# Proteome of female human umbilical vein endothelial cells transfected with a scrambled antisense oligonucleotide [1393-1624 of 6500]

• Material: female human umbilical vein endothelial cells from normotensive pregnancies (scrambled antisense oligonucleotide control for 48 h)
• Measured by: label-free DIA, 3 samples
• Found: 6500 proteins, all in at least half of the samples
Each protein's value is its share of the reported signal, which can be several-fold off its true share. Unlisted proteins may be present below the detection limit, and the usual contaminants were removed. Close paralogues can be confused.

| Rank | Symbol | Accession | Protein | Abundance (ppm) | Found in |
| --- | --- | --- | --- | --- | --- |
| 1393 | GPD2 | P43304 | Glycerol-3-phosphate dehydrogenase, mitochondrial | 110 | 3/3 |
| 1394 | CRKL | P46109 | Crk-like protein | 110 | 3/3 |
| 1395 | PTPN11 | Q06124 | Tyrosine-protein phosphatase non-receptor type 11 | 110 | 3/3 |
| 1396 | SPRYD4 | Q8WW59 | SPRY domain-containing protein 4 | 110 | 3/3 |
| 1397 | SUCLG1 | P53597 | Succinate--CoA ligase [ADP/GDP-forming] subunit alpha, mitochondrial | 110 | 3/3 |
| 1398 | RBMS2 | Q15434 | RNA-binding motif, single-stranded-interacting protein 2 | 110 | 3/3 |
| 1399 | RAB35 | Q15286 | Ras-related protein Rab-35 | 110 | 3/3 |
| 1400 | PRKAR2B | P31323 | cAMP-dependent protein kinase type II-beta regulatory subunit | 110 | 3/3 |
| 1401 | ROBO4 | Q8WZ75 | Roundabout homolog 4 | 110 | 3/3 |
| 1402 | GSTM1 | P09488 | Glutathione S-transferase Mu 1 | 110 | 3/3 |
| 1403 | NAV1 | Q8NEY1 | Neuron navigator 1 | 110 | 3/3 |
| 1404 | MIPEP | Q99797 | Mitochondrial intermediate peptidase | 110 | 3/3 |
| 1405 | STAU2 | Q9NUL3 | Double-stranded RNA-binding protein Staufen homolog 2 | 110 | 3/3 |
| 1406 | RAB13 | P51153 | Ras-related protein Rab-13 | 110 | 3/3 |
| 1407 | DERA | Q9Y315 | Deoxyribose-phosphate aldolase | 110 | 3/3 |
| 1408 | QSOX1 | O00391 | Sulfhydryl oxidase 1 | 110 | 3/3 |
| 1409 | CFL2 | Q9Y281 | Cofilin-2 | 110 | 3/3 |
| 1410 | SMN1 | Q16637 | Survival motor neuron protein | 110 | 3/3 |
| 1411 | GTF2I | P78347 | General transcription factor II-I | 110 | 3/3 |
| 1412 | CRYZ | Q08257 | Quinone oxidoreductase | 110 | 3/3 |
| 1413 | DDX18 | Q9NVP1 | ATP-dependent RNA helicase DDX18 | 110 | 3/3 |
| 1414 | CROCC | Q5TZA2 | Rootletin | 110 | 3/3 |
| 1415 | ATP6V1G1 | O75348 | V-type proton ATPase subunit G 1 | 110 | 3/3 |
| 1416 | POGLUT3 | Q7Z4H8 | Protein O-glucosyltransferase 3 | 110 | 3/3 |
| 1417 | SEC11A | P67812 | Signal peptidase complex catalytic subunit SEC11A | 110 | 3/3 |
| 1418 | TRIM47 | Q96LD4 | E3 ubiquitin-protein ligase TRIM47 | 110 | 3/3 |
| 1419 | ATG3 | Q9NT62 | Ubiquitin-like-conjugating enzyme ATG3 | 110 | 3/3 |
| 1420 | GALK1 | P51570 | Galactokinase | 110 | 3/3 |
| 1421 | PUM3 | Q15397 | Pumilio homolog 3 | 110 | 3/3 |
| 1422 | FNDC3A | Q9Y2H6 | Fibronectin type-III domain-containing protein 3A | 110 | 3/3 |
| 1423 | DDAH2 | O95865 | Putative hydrolase DDAH2 | 110 | 3/3 |
| 1424 | CPT1A | P50416 | Carnitine O-palmitoyltransferase 1, liver isoform | 110 | 3/3 |
| 1425 | FKBP11 | Q9NYL4 | Peptidyl-prolyl cis-trans isomerase FKBP11 | 110 | 3/3 |
| 1426 | SMS | P52788 | Spermine synthase | 110 | 3/3 |
| 1427 | ATXN10 | Q9UBB4 | Ataxin-10 | 110 | 3/3 |
| 1428 | MCM4 | P33991 | DNA replication licensing factor MCM4 | 110 | 3/3 |
| 1429 | OXSR1 | O95747 | Serine/threonine-protein kinase OSR1 | 110 | 3/3 |
| 1430 | PDP1 | Q9P0J1 | [Pyruvate dehydrogenase [acetyl-transferring]]-phosphatase 1, mitochondrial | 110 | 3/3 |
| 1431 | CDC23 | Q9UJX2 | Cell division cycle protein 23 homolog | 110 | 3/3 |
| 1432 | CPPED1 | Q9BRF8 | Serine/threonine-protein phosphatase CPPED1 | 110 | 3/3 |
| 1433 | SMARCC2 | Q8TAQ2 | SWI/SNF complex subunit SMARCC2 | 110 | 3/3 |
| 1434 | DHCR7 | Q9UBM7 | 7-dehydrocholesterol reductase | 110 | 3/3 |
| 1435 | TWF1 | Q12792 | Twinfilin-1 | 110 | 3/3 |
| 1436 | STOML2 | Q9UJZ1 | Stomatin-like protein 2, mitochondrial | 110 | 3/3 |
| 1437 | ACAA2 | P42765 | 3-ketoacyl-CoA thiolase, mitochondrial | 110 | 3/3 |
| 1438 | NIT2 | Q9NQR4 | Omega-amidase NIT2 | 110 | 3/3 |
| 1439 | GNA11 | P29992 | Guanine nucleotide-binding protein subunit alpha-11 | 110 | 3/3 |
| 1440 | TBCB | Q99426 | Tubulin-folding cofactor B | 110 | 3/3 |
| 1441 | SBDS | Q9Y3A5 | Ribosome maturation protein SBDS | 110 | 3/3 |
| 1442 | SEC61B | P60468 | Protein transport protein Sec61 subunit beta | 110 | 3/3 |
| 1443 | SRRM2 | Q9UQ35 | Serine/arginine repetitive matrix protein 2 | 110 | 3/3 |
| 1444 | GMPS | P49915 | GMP synthase [glutamine-hydrolyzing] | 110 | 3/3 |
| 1445 | DDAH1 | O94760 | N(G),N(G)-dimethylarginine dimethylaminohydrolase 1 | 110 | 3/3 |
| 1446 | DTD1 | Q8TEA8 | D-aminoacyl-tRNA deacylase 1 | 100 | 3/3 |
| 1447 | PWP1 | Q13610 | Periodic tryptophan protein 1 homolog | 100 | 3/3 |
| 1448 | SRPRB | Q9Y5M8 | Signal recognition particle receptor subunit beta | 100 | 3/3 |
| 1449 | ARL3 | P36405 | ADP-ribosylation factor-like protein 3 | 100 | 3/3 |
| 1450 | AARSD1 | Q9BTE6 | Alanyl-tRNA editing protein Aarsd1 | 100 | 3/3 |
| 1451 | SUMF2 | Q8NBJ7 | Inactive C-alpha-formylglycine-generating enzyme 2 | 100 | 3/3 |
| 1452 | GDF15 | Q99988 | Growth/differentiation factor 15 | 100 | 3/3 |
| 1453 | PEF1 | Q9UBV8 | Peflin | 100 | 3/3 |
| 1454 | CASP1 | P29466 | Caspase-1 | 100 | 3/3 |
| 1455 | HGS | O14964 | Hepatocyte growth factor-regulated tyrosine kinase substrate | 100 | 3/3 |
| 1456 | SLC25A24 | Q6NUK1 | Mitochondrial adenyl nucleotide antiporter SLC25A24 | 100 | 3/3 |
| 1457 | RRAS | P10301 | Ras-related protein R-Ras | 100 | 3/3 |
| 1458 | GUK1 | Q16774 | Guanylate kinase | 100 | 3/3 |
| 1459 | PITPNB | P48739 | Phosphatidylinositol transfer protein beta isoform | 100 | 3/3 |
| 1460 | CAB39 | Q9Y376 | Calcium-binding protein 39 | 100 | 3/3 |
| 1461 | PSMG1 | O95456 | Proteasome assembly chaperone 1 | 100 | 3/3 |
| 1462 | MMS19 | Q96T76 | MMS19 nucleotide excision repair protein homolog | 100 | 3/3 |
| 1463 | IDH3B | O43837 | Isocitrate dehydrogenase [NAD] subunit beta, mitochondrial | 100 | 3/3 |
| 1464 | RAB11FIP5 | Q9BXF6 | Rab11 family-interacting protein 5 | 100 | 3/3 |
| 1465 | PTX3 | P26022 | Pentraxin-related protein PTX3 | 100 | 3/3 |
| 1466 | CYRIA | Q9H0Q0 | CYFIP-related Rac1 interactor A | 100 | 3/3 |
| 1467 | SNX2 | O60749 | Sorting nexin-2 | 100 | 3/3 |
| 1468 | NDUFA13 | Q9P0J0 | NADH dehydrogenase [ubiquinone] 1 alpha subcomplex subunit 13 | 100 | 3/3 |
| 1469 | CDH13 | P55290 | Cadherin-13 | 100 | 3/3 |
| 1470 | ALDH1B1 | P30837 | Aldehyde dehydrogenase X, mitochondrial | 100 | 3/3 |
| 1471 | UBE3C | Q15386 | Ubiquitin-protein ligase E3C | 100 | 3/3 |
| 1472 | XPOT | O43592 | Exportin-T | 100 | 3/3 |
| 1473 | SCP2 | P22307 | Sterol carrier protein 2 | 100 | 3/3 |
| 1474 | FN3KRP | Q9HA64 | Ketosamine-3-kinase | 100 | 3/3 |
| 1475 | ATXN2L | Q8WWM7 | Ataxin-2-like protein | 100 | 3/3 |
| 1476 | RBBP4 | Q09028 | Histone-binding protein RBBP4 | 100 | 3/3 |
| 1477 | SH3BGRL2 | Q9UJC5 | SH3 domain-binding glutamic acid-rich-like protein 2 | 100 | 3/3 |
| 1478 | SMAD3 | P84022 | Mothers against decapentaplegic homolog 3 | 100 | 3/3 |
| 1479 | BROX | Q5VW32 | BRO1 domain-containing protein BROX | 100 | 3/3 |
| 1480 | PTCD3 | Q96EY7 | Small ribosomal subunit protein mS39 | 100 | 3/3 |
| 1481 | ECI2 | O75521 | Enoyl-CoA delta isomerase 2 | 100 | 3/3 |
| 1482 | RALGAPA2 | Q2PPJ7 | Ral GTPase-activating protein subunit alpha-2 | 100 | 3/3 |
| 1483 | STAT3 | P40763 | Signal transducer and activator of transcription 3 | 100 | 3/3 |
| 1484 | IDE | P14735 | Insulin-degrading enzyme | 100 | 3/3 |
| 1485 | DTYMK | P23919 | Thymidylate kinase | 100 | 3/3 |
| 1486 | EML2 | O95834 | Echinoderm microtubule-associated protein-like 2 | 100 | 3/3 |
| 1487 | KPNA6 | O60684 | Importin subunit alpha-7 | 100 | 3/3 |
| 1488 | FRG1 | Q14331 | Protein FRG1 | 100 | 3/3 |
| 1489 | MYBBP1A | Q9BQG0 | Myb-binding protein 1A | 100 | 3/3 |
| 1490 | MBNL1 | Q9NR56 | Muscleblind-like protein 1 | 100 | 3/3 |
| 1491 | HECTD1 | Q9ULT8 | E3 ubiquitin-protein ligase HECTD1 | 100 | 3/3 |
| 1492 | PSPC1 | Q8WXF1 | Paraspeckle component 1 | 100 | 3/3 |
| 1493 | MAP4K4 | O95819 | Mitogen-activated protein kinase kinase kinase kinase 4 | 100 | 3/3 |
| 1494 | ANAPC2 | Q9UJX6 | Anaphase-promoting complex subunit 2 | 100 | 3/3 |
| 1495 | CRK | P46108 | Adapter molecule crk | 100 | 3/3 |
| 1496 | ISOC1 | Q96CN7 | Isochorismatase domain-containing protein 1 | 100 | 3/3 |
| 1497 | NDUFV2 | P19404 | NADH dehydrogenase [ubiquinone] flavoprotein 2, mitochondrial | 99 | 3/3 |
| 1498 | DNM3 | Q9UQ16 | Dynamin-3 | 99 | 3/3 |
| 1499 | IMPA1 | P29218 | Inositol monophosphatase 1 | 99 | 3/3 |
| 1500 | MYO1B | O43795 | Unconventional myosin-Ib | 99 | 3/3 |
| 1501 | SF3A3 | Q12874 | Splicing factor 3A subunit 3 | 99 | 3/3 |
| 1502 | TOMM22 | Q9NS69 | Mitochondrial import receptor subunit TOM22 homolog | 99 | 3/3 |
| 1503 | FUT11 | Q495W5 | GDP-fucose protein O-fucosyltransferase 4 | 99 | 3/3 |
| 1504 | RNF113A | O15541 | E3 ubiquitin-protein ligase RNF113A | 99 | 3/3 |
| 1505 | PMPCA | Q10713 | Mitochondrial-processing peptidase subunit alpha | 99 | 3/3 |
| 1506 | PFN2 | P35080 | Profilin-2 | 99 | 3/3 |
| 1507 | EIF3K | Q9UBQ5 | Eukaryotic translation initiation factor 3 subunit K | 99 | 3/3 |
| 1508 | PIK3C2A | O00443 | Phosphatidylinositol 4-phosphate 3-kinase C2 domain-containing subunit alpha | 99 | 3/3 |
| 1509 | NDRG1 | Q92597 | Protein NDRG1 | 99 | 3/3 |
| 1510 | BOLA2 | Q9H3K6 | BolA-like protein 2 | 99 | 3/3 |
| 1511 | OSTC | Q9NRP0 | Oligosaccharyltransferase complex subunit OSTC | 99 | 3/3 |
| 1512 | PCYT1A | P49585 | Choline-phosphate cytidylyltransferase A | 99 | 3/3 |
| 1513 | ACOT9 | Q9Y305 | Acyl-coenzyme A thioesterase 9, mitochondrial | 98 | 3/3 |
| 1514 | HEXA | P06865 | Beta-hexosaminidase subunit alpha | 98 | 3/3 |
| 1515 | DCTPP1 | Q9H773 | dCTP pyrophosphatase 1 | 98 | 3/3 |
| 1516 | UBR5 | O95071 | E3 ubiquitin-protein ligase UBR5 | 98 | 3/3 |
| 1517 | ARMT1 | Q9H993 | Damage-control phosphatase ARMT1 | 98 | 3/3 |
| 1518 | LSM3 | P62310 | U6 snRNA-associated Sm-like protein LSm3 | 98 | 3/3 |
| 1519 | GSDMD | P57764 | Gasdermin-D | 98 | 3/3 |
| 1520 | HTRA1 | Q92743 | Serine protease HTRA1 | 98 | 3/3 |
| 1521 | CYC1 | P08574 | Cytochrome c1, heme protein, mitochondrial | 98 | 3/3 |
| 1522 | SF3A2 | Q15428 | Splicing factor 3A subunit 2 | 98 | 3/3 |
| 1523 | FAM98B | Q52LJ0 | Protein FAM98B | 98 | 3/3 |
| 1524 | COX4I1 | P13073 | Cytochrome c oxidase subunit 4 isoform 1, mitochondrial | 98 | 3/3 |
| 1525 | PDHA1 | P08559 | Pyruvate dehydrogenase E1 component subunit alpha, somatic form, mitochondrial | 98 | 3/3 |
| 1526 | PTPN12 | Q05209 | Tyrosine-protein phosphatase non-receptor type 12 | 98 | 3/3 |
| 1527 | RAB5B | P61020 | Ras-related protein Rab-5B | 98 | 3/3 |
| 1528 | FLOT1 | O75955 | Flotillin-1 | 98 | 3/3 |
| 1529 | SMC3 | Q9UQE7 | Structural maintenance of chromosomes protein 3 | 98 | 3/3 |
| 1530 | TOLLIP | Q9H0E2 | Toll-interacting protein | 97 | 3/3 |
| 1531 | STK10 | O94804 | Serine/threonine-protein kinase 10 | 97 | 3/3 |
| 1532 | APP | P05067 | Amyloid-beta precursor protein | 97 | 3/3 |
| 1533 | NAGK | Q9UJ70 | N-acetyl-D-glucosamine kinase | 97 | 3/3 |
| 1534 | ATP2A2 | P16615 | Sarcoplasmic/endoplasmic reticulum calcium ATPase 2 | 97 | 3/3 |
| 1535 | GAR1 | Q9NY12 | H/ACA ribonucleoprotein complex subunit 1 | 97 | 3/3 |
| 1536 | IFIT5 | Q13325 | Interferon-induced protein with tetratricopeptide repeats 5 | 97 | 3/3 |
| 1537 | RAB18 | Q9NP72 | Ras-related protein Rab-18 | 97 | 3/3 |
| 1538 | IL6ST | P40189 | Interleukin-6 receptor subunit beta | 96 | 3/3 |
| 1539 | TSG101 | Q99816 | Tumor susceptibility gene 101 protein | 96 | 3/3 |
| 1540 | PDCD11 | Q14690 | Protein RRP5 homolog | 96 | 3/3 |
| 1541 | SGTA | O43765 | Small glutamine-rich tetratricopeptide repeat-containing protein alpha | 96 | 3/3 |
| 1542 | COPS6 | Q7L5N1 | COP9 signalosome complex subunit 6 | 96 | 3/3 |
| 1543 | ABCF2 | Q9UG63 | ATP-binding cassette sub-family F member 2 | 96 | 3/3 |
| 1544 | SRC | P12931 | Proto-oncogene tyrosine-protein kinase Src | 96 | 3/3 |
| 1545 | EIF2B2 | P49770 | Translation initiation factor eIF2B subunit beta | 96 | 3/3 |
| 1546 | SNRPA | P09012 | U1 small nuclear ribonucleoprotein A | 96 | 3/3 |
| 1547 | FAM114A1 | Q8IWE2 | Protein NOXP20 | 96 | 3/3 |
| 1548 | UBLCP1 | Q8WVY7 | Ubiquitin-like domain-containing CTD phosphatase 1 | 96 | 3/3 |
| 1549 | ME2 | P23368 | NAD-dependent malic enzyme, mitochondrial | 96 | 3/3 |
| 1550 | SRPRA | P08240 | Signal recognition particle receptor subunit alpha | 96 | 3/3 |
| 1551 | GBP2 | P32456 | Guanylate-binding protein 2 | 96 | 3/3 |
| 1552 | PABPN1 | Q86U42 | Polyadenylate-binding protein 2 | 96 | 3/3 |
| 1553 | LIPA | P38571 | Lysosomal acid lipase/cholesteryl ester hydrolase | 95 | 3/3 |
| 1554 | GPX4 | P36969 | Phospholipid hydroperoxide glutathione peroxidase GPX4 | 95 | 3/3 |
| 1555 | HEBP1 | Q9NRV9 | Heme-binding protein 1 | 95 | 3/3 |
| 1556 | STK24 | Q9Y6E0 | Serine/threonine-protein kinase 24 | 95 | 3/3 |
| 1557 | NLN | Q9BYT8 | Neurolysin, mitochondrial | 95 | 3/3 |
| 1558 | SERPINB8 | P50452 | Serpin B8 | 95 | 3/3 |
| 1559 | WDR26 | Q9H7D7 | WD repeat-containing protein 26 | 95 | 3/3 |
| 1560 | CPOX | P36551 | Oxygen-dependent coproporphyrinogen-III oxidase, mitochondrial | 95 | 3/3 |
| 1561 | SQSTM1 | Q13501 | Sequestosome-1 | 95 | 3/3 |
| 1562 | AGFG1 | P52594 | Arf-GAP domain and FG repeat-containing protein 1 | 95 | 3/3 |
| 1563 | DIS3 | Q9Y2L1 | Exosome complex exonuclease RRP44 | 95 | 3/3 |
| 1564 | GPX8 | Q8TED1 | Probable glutathione peroxidase 8 | 95 | 3/3 |
| 1565 | RRP12 | Q5JTH9 | RRP12-like protein | 95 | 3/3 |
| 1566 | FADD | Q13158 | FAS-associated death domain protein | 95 | 3/3 |
| 1567 | NUP155 | O75694 | Nuclear pore complex protein Nup155 | 94 | 3/3 |
| 1568 | ZMPSTE24 | O75844 | CAAX prenyl protease 1 homolog | 94 | 3/3 |
| 1569 | KNTC1 | P50748 | Kinetochore-associated protein 1 | 94 | 3/3 |
| 1570 | MYG1 | Q9HB07 | MYG1 exonuclease | 94 | 3/3 |
| 1571 | LRRC47 | Q8N1G4 | Leucine-rich repeat-containing protein 47 | 94 | 3/3 |
| 1572 | TFIP11 | Q9UBB9 | Tuftelin-interacting protein 11 | 94 | 3/3 |
| 1573 | SUGT1 | Q9Y2Z0 | Protein SGT1 homolog | 94 | 3/3 |
| 1574 | CYB5R1 | Q9UHQ9 | NADH-cytochrome b5 reductase 1 | 94 | 3/3 |
| 1575 | GNL3 | Q9BVP2 | Guanine nucleotide-binding protein-like 3 | 94 | 3/3 |
| 1576 | DTX3L | Q8TDB6 | E3 ubiquitin-protein ligase DTX3L | 94 | 3/3 |
| 1577 | RPS27L | Q71UM5 | Ribosomal protein eS27-like | 94 | 3/3 |
| 1578 | BLVRB | P30043 | Flavin reductase (NADPH) | 94 | 3/3 |
| 1579 | PLD3 | Q8IV08 | 5'-3' exonuclease PLD3 | 94 | 3/3 |
| 1580 | STX7 | O15400 | Syntaxin-7 | 94 | 3/3 |
| 1581 | POGLUT1 | Q8NBL1 | Protein O-glucosyltransferase 1 | 94 | 3/3 |
| 1582 | DFFA | O00273 | DNA fragmentation factor subunit alpha | 93 | 3/3 |
| 1583 | ALDH9A1 | P49189 | 4-trimethylaminobutyraldehyde dehydrogenase | 93 | 3/3 |
| 1584 | DDX50 | Q9BQ39 | ATP-dependent RNA helicase DDX50 | 93 | 3/3 |
| 1585 | STT3A | P46977 | Dolichyl-diphosphooligosaccharide--protein glycosyltransferase subunit STT3A | 93 | 3/3 |
| 1586 | DERL1 | Q9BUN8 | Derlin-1 | 93 | 3/3 |
| 1587 | COX7A2 | P14406 | Cytochrome c oxidase subunit 7A2, mitochondrial | 93 | 3/3 |
| 1588 | SNX1 | Q13596 | Sorting nexin-1 | 93 | 3/3 |
| 1589 | CMPK2 | Q5EBM0 | UMP-CMP kinase 2, mitochondrial | 93 | 2/3 |
| 1590 | KANK1 | Q14678 | KN motif and ankyrin repeat domain-containing protein 1 | 93 | 3/3 |
| 1591 | TAPBP | O15533 | Tapasin | 93 | 3/3 |
| 1592 | SAE1 | Q9UBE0 | SUMO-activating enzyme subunit 1 | 93 | 3/3 |
| 1593 | TAX1BP3 | O14907 | Tax1-binding protein 3 | 93 | 3/3 |
| 1594 | SKIC3 | Q6PGP7 | Superkiller complex protein 3 | 93 | 3/3 |
| 1595 | PCYOX1 | Q9UHG3 | Prenylcysteine oxidase 1 | 92 | 3/3 |
| 1596 | ARRB1 | P49407 | Beta-arrestin-1 | 92 | 3/3 |
| 1597 | BAG6 | P46379 | Large proline-rich protein BAG6 | 92 | 3/3 |
| 1598 | NAT10 | Q9H0A0 | RNA cytidine acetyltransferase | 92 | 3/3 |
| 1599 | GTF3C1 | Q12789 | General transcription factor 3C polypeptide 1 | 92 | 3/3 |
| 1600 | SEPTIN9 | Q9UHD8 | Septin-9 | 92 | 3/3 |
| 1601 | EMC1 | Q8N766 | ER membrane protein complex subunit 1 | 92 | 3/3 |
| 1602 | SDHA | P31040 | Succinate dehydrogenase [ubiquinone] flavoprotein subunit, mitochondrial | 92 | 3/3 |
| 1603 | TPR | P12270 | Nucleoprotein TPR | 92 | 3/3 |
| 1604 | STXBP2 | Q15833 | Syntaxin-binding protein 2 | 92 | 3/3 |
| 1605 | RBM25 | P49756 | RNA-binding protein 25 | 92 | 3/3 |
| 1606 | MCM6 | Q14566 | DNA replication licensing factor MCM6 | 92 | 3/3 |
| 1607 | TIMM8A | O60220 | Mitochondrial import inner membrane translocase subunit Tim8 A | 92 | 3/3 |
| 1608 | TELO2 | Q9Y4R8 | Telomere length regulation protein TEL2 homolog | 92 | 3/3 |
| 1609 | ILVBL | A1L0T0 | 2-hydroxyacyl-CoA lyase 2 | 91 | 3/3 |
| 1610 | TSN | Q15631 | Translin | 91 | 3/3 |
| 1611 | DYNLT1 | P63172 | Dynein light chain Tctex-type 1 | 91 | 3/3 |
| 1612 | HIP1R | O75146 | Huntingtin-interacting protein 1-related protein | 91 | 3/3 |
| 1613 | ARF6 | P62330 | ADP-ribosylation factor 6 | 91 | 3/3 |
| 1614 | MBOAT7 | Q96N66 | Membrane-bound acylglycerophosphatidylinositol O-acyltransferase MBOAT7 | 91 | 3/3 |
| 1615 | PARP9 | Q8IXQ6 | Protein mono-ADP-ribosyltransferase PARP9 | 91 | 3/3 |
| 1616 | NXF1 | Q9UBU9 | Nuclear RNA export factor 1 | 91 | 3/3 |
| 1617 | NID1 | P14543 | Nidogen-1 | 91 | 3/3 |
| 1618 | EIF4E2 | O60573 | Eukaryotic translation initiation factor 4E type 2 | 91 | 3/3 |
| 1619 | RTCA | O00442 | RNA 3'-terminal phosphate cyclase | 91 | 3/3 |
| 1620 | EPHX1 | P07099 | Epoxide hydrolase 1 | 91 | 3/3 |
| 1621 | PRPF40A | O75400 | Pre-mRNA-processing factor 40 homolog A | 91 | 3/3 |
| 1622 | MYO1E | Q12965 | Unconventional myosin-Ie | 91 | 3/3 |
| 1623 | NUP205 | Q92621 | Nuclear pore complex protein Nup205 | 91 | 3/3 |
| 1624 | WDFY1 | Q8IWB7 | WD repeat and FYVE domain-containing protein 1 | 91 | 3/3 |